# Proximity interactome of NEDD4-1 in human HEK293 cells by miniTurbo BioID

NEDD4-1 is a HECT-type E3 ubiquitin ligase whose WW domains recognise PPxY motifs in substrates and adaptors. Here HEK293 cells expressed, on induction, NEDD4-1 fused to the promiscuous biotin ligase miniTurbo, which biotinylates proteins within a few nanometres. Biotinylated proteins were captured on streptavidin and compared with those from cells expressing miniTurbo alone, which marks background labelling.

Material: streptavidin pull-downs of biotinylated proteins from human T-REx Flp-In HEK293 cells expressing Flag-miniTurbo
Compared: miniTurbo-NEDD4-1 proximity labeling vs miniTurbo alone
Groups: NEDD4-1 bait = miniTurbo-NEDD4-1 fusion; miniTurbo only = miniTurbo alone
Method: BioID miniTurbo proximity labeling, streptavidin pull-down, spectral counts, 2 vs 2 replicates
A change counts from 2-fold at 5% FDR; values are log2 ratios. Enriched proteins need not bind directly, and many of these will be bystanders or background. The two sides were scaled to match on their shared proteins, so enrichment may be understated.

Of 4761 proteins tested, 103 were enriched.

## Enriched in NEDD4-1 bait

| Symbol | Protein | Log2 fold change |
| --- | --- | --- |
| NEDD4 | E3 ubiquitin-protein ligase NEDD4 | +10.0 |
| NISCH | Nischarin | +6.2 |
| NPC1 | NPC intracellular cholesterol transporter 1 | +6.2 |
| LATS1 | Serine/threonine-protein kinase LATS1 | +5.4 |
| PLEKHM3 | Pleckstrin homology domain-containing family M member 3 | +5.3 |
| AMOTL1 | Angiomotin-like protein 1 | +5.2 |
| USP24 | Ubiquitin carboxyl-terminal hydrolase 24 | +5.1 |
| PDE7A | High affinity 3',5'-cyclic-AMP phosphodiesterase 7A | +5.0 |
| WBP2 | WW domain-binding protein 2 | +4.7 |
| DEPDC1 | DEP domain-containing protein 1A | +4.6 |
| TRIP11 | Thyroid receptor-interacting protein 11 | +4.3 |
| TSC1 | Hamartin | +4.2 |
| FAM107B | Protein FAM107B | +4.1 |
| PATJ | InaD-like protein | +4.0 |
| RAPGEF6 | Rap guanine nucleotide exchange factor 6 | +4.0 |
| PPP2R3A | Serine/threonine-protein phosphatase 2A regulatory subunit B'' subunit alpha | +3.9 |
| GAS6 | Growth arrest-specific protein 6 | +3.9 |
| SCAMP3 | Secretory carrier-associated membrane protein 3 | +3.8 |
| ENAH | Protein enabled homolog | +3.7 |
| RC3H1 | Roquin-1 | +3.6 |
| RASSF8 | Ras association domain-containing protein 8 | +3.5 |
| NDST1 | Bifunctional heparan sulfate N-deacetylase/N-sulfotransferase 1 | +3.3 |
| PTPN14 | Tyrosine-protein phosphatase non-receptor type 14 | +3.2 |
| RASA1 | Ras GTPase-activating protein 1 | +3.0 |
| RPTOR | Regulatory-associated protein of mTOR | +2.9 |
| SCLY | Selenocysteine lyase | +2.9 |
| IFT20 | Intraflagellar transport protein 20 homolog | +2.9 |
| ITCH | E3 ubiquitin-protein ligase Itchy homolog | +2.8 |
| APMAP | Adipocyte plasma membrane-associated protein | +2.7 |
| DNAJC13 | DnaJ homolog subfamily C member 13 | +2.7 |
| CTNND1 | Catenin delta-1 | +2.6 |
| TP53BP2 | Apoptosis-stimulating of p53 protein 2 | +2.6 |
| PALS1 | Protein PALS1 | +2.6 |
| CCDC146 | Coiled-coil domain-containing protein 146 | +2.6 |
| TOM1 | Target of Myb1 membrane trafficking protein | +2.5 |
| PIK3R4 | Phosphoinositide 3-kinase regulatory subunit 4 | +2.5 |
| LIMD1 | LIM domain-containing protein 1 | +2.4 |
| TNIK | TRAF2 and NCK-interacting protein kinase | +2.4 |
| NBAS | NBAS subunit of NRZ tethering complex | +2.4 |
| LRIG3 | Leucine-rich repeats and immunoglobulin-like domains protein 3 | +2.4 |
| COPE | Coatomer subunit epsilon | +2.3 |
| MYO1D | Unconventional myosin-Id | +2.3 |
| GMDS | GDP-mannose 4,6 dehydratase | +2.2 |
| AMOT | Angiomotin | +2.2 |
| HSP90AA1 | Heat shock protein HSP 90-alpha | +2.2 |
| MON2 | Protein MON2 homolog | +2.0 |
| ISOC2 | Isochorismatase domain-containing protein 2 | +1.9 |
| NF2 | Merlin | +1.9 |
| SCFD2 | Sec1 family domain-containing protein 2 | +1.9 |
| WDR6 | tRNA (34-2'-O)-methyltransferase regulator WDR6 | +1.8 |
| FAM193A | Protein FAM193A | +1.7 |
| COPA | Coatomer subunit alpha | +1.7 |
| DVL2 | Segment polarity protein dishevelled homolog DVL-2 | +1.7 |
| BABAM2 | BRISC and BRCA1-A complex member 2 | +1.6 |
| RTN4 | Reticulon-4 | +1.6 |
| RALGAPB | Ral GTPase-activating protein subunit beta | +1.6 |
| ASS1 | Argininosuccinate synthase | +1.6 |
| HDLBP | Vigilin | +1.5 |
| SQSTM1 | Sequestosome-1 | +1.4 |
| TJP1 | Tight junction protein 1 | +1.4 |
| ABRAXAS2 | BRISC complex subunit Abraxas 2 | +1.4 |
| TJP2 | Tight junction protein 2 | +1.3 |
| SPART | Spartin | +1.2 |
| RPS15A | Small ribosomal subunit protein uS8 | +1.2 |
| PRRC2A | Protein PRRC2A | +1.2 |
| RPN2 | Dolichyl-diphosphooligosaccharide--protein glycosyltransferase subunit 2 | +1.1 |
| HLCS | Biotin--protein ligase | +1.1 |
| MYO6 | Unconventional myosin-VI | +1.1 |
| MCCC1 | Methylcrotonoyl-CoA carboxylase subunit alpha, mitochondrial | +1.0 |
| KRT19 | Keratin, type I cytoskeletal 19 | +1.0 |

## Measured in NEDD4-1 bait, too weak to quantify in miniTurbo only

| Gene name | Protein name | Replicates detected |
| --- | --- | --- |
| CORO7 | Coronin-7 | 2/2 |
| PRRG1 | Transmembrane gamma-carboxyglutamic acid protein 1 | 2/2 |
| NEDD4L | E3 ubiquitin-protein ligase NEDD4-like | 2/2 |
| LAMTOR1 | Ragulator complex protein LAMTOR1 | 2/2 |
| BAIAP2L1 | BAR/IMD domain-containing adapter protein 2-like 1 | 2/2 |
| DGCR2 | Integral membrane protein DGCR2/IDD | 2/2 |
| TULP4 | Tubby-related protein 4 | 2/2 |
| SH3D19 | SH3 domain-containing protein 19 | 2/2 |
| NDFIP1 | NEDD4 family-interacting protein 1 | 2/2 |
| LAMTOR2 | Ragulator complex protein LAMTOR2 | 2/2 |
| SMURF1 | E3 ubiquitin-protein ligase SMURF1 | 2/2 |
| DAZAP2 | DAZ-associated protein 2 | 2/2 |
| PIP4P1 | Type 1 phosphatidylinositol 4,5-bisphosphate 4-phosphatase | 2/2 |
| TTYH3 | Protein tweety homolog 3 | 2/2 |
| LAPTM4A | Lysosomal-associated transmembrane protein 4A | 2/2 |
| LAMTOR5 | Ragulator complex protein LAMTOR5 | 2/2 |
| RASSF7 | Ras association domain-containing protein 7 | 2/2 |
| DPEP2 | Dipeptidase 2 | 2/2 |
| LAMTOR3 | Ragulator complex protein LAMTOR3 | 2/2 |
| ARPC2 | Actin-related protein 2/3 complex subunit 2 | 2/2 |
| PUM2 | Pumilio homolog 2 | 2/2 |
| RAB2B/RAB2A | Ras-related protein Rab-2B | 2/2 |
| MAPDA | N6-Methyl-AMP deaminase | 2/2 |
| pipB2_SL1344 |  | 2/2 |
| PIP4P2 | Type 2 phosphatidylinositol 4,5-bisphosphate 4-phosphatase | 2/2 |
| XP_496041.7 | Putative golgin subfamily A member 6-like protein 6 | 2/2 |
| SAMD9L | Sterile alpha motif domain-containing protein 9-like | 2/2 |
| COL3A1 | Collagen alpha-1(III) chain | 2/2 |
| NP_060419.1 | CUE domain-containing protein 1 | 2/2 |
| ARHGAP23 | Rho GTPase-activating protein 23 | 2/2 |
| HSDL2 | Hydroxysteroid dehydrogenase-like protein 2 | 2/2 |
| BCAP31 | B-cell receptor-associated protein 31 | 2/2 |
| STAC | SH3 and cysteine-rich domain-containing protein | 2/2 |

Many enriched proteins are known WW-domain partners carrying PPxY motifs, including Hippo pathway components such as LATS1, AMOTL1, WBP2 and PTPN14, along with NDFIP1 and the related ligases NEDD4L, ITCH and SMURF1. Lysosome-associated growth signalling proteins also appear, among them NPC1, the Ragulator subunits LAMTOR1 and LAMTOR2, RPTOR and TSC1. Proximity labelling with an overexpressed fusion reports neighbours and does not by itself show direct binding.